**S100A9 (Protein S100) in Macaca mulatta**

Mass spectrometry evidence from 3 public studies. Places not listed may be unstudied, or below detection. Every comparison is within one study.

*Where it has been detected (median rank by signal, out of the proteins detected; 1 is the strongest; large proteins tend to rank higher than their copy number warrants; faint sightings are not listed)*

  lung | rank 680 of 6200 (1 study)
  spleen | rank 710 of 6400 (1 study)
  seminal plasma | rank 700 of 1600 (1 study)
  thymus | rank 1700 of 6800 (1 study)
  femoral vein | rank 1300 of 3300 (1 study)
  facial skin | rank 1600 of 3400 (1 study)
  femoral artery | rank 1700 of 3500 (1 study)
  skin of back | rank 3000 of 5300 (1 study)
  adrenal gland | rank 3800 of 7100 (1 study)
  thyroid gland | rank 3300 of 5000 (1 study)
  stomach | rank 4000 of 6600 (1 study)
  kidney | rank 3800 of 5900 (1 study)

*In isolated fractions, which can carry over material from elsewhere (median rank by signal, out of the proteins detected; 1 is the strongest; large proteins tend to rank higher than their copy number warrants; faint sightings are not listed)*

  amniotic fluid, depleted of abundant proteins | rank 370 of 1300 (1 study)

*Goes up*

  gestation day 110 vs day 85 — albumin-depleted amniotic fluid from pregnant rhesus macaques — 2.3-fold (n=7)
  gestation day 135 vs day 85 — albumin-depleted amniotic fluid from pregnant rhesus macaques — 2.2-fold (n=7)